== EF-hand domain-containing protein (NUCB2) in Felis catus [A0ABI7XS89] ==

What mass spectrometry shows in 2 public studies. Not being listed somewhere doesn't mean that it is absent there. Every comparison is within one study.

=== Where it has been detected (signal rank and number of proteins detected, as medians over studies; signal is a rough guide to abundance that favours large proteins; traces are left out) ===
- oocytes | rank 1200 of 3200 (1 study)
- renal medulla | rank 1200 of 2400 (1 study)
- renal cortex | rank 1600 of 2600 (1 study)